## CELE_F45F2.9, 5'-deoxynucleotidase HDDC2, Caenorhabditis elegans

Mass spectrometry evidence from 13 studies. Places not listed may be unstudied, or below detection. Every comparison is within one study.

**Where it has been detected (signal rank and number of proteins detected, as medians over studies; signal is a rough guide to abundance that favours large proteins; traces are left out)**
- young adult: #2100 of 4900 (1 study)
- dauer larva: #1800 of 3100 (1 study)
- whole organism: #2200 of 4400 (4 studies, 1600 to 3400)
- larva: #2000 of 3300 (1 study)
- whole body: #3100 of 5100 (2 studies, 2900 to 3200)
- whole animal: #2900 of 4300 (3 studies, 1400 to 3600)

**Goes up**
- day 15 vs day 1 of adulthood, wild type [whole adult C. elegans worms]: 1.7x (n=4)

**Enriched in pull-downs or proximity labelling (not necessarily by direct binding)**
- Sip1 pull-down vs pre-immune serum control, at 37 °C [antiserum co-immunoprecipitations from lysate of mixed-stage Caenorhabditis elegans worms]: quantified only in Sip1 37 °C (n=3)
- Hsp16.2 pull-down vs pre-immune serum control, at 37 °C [antiserum co-immunoprecipitations from lysate of mixed-stage Caenorhabditis elegans worms]: quantified only in Hsp16.2 37 °C (n=3)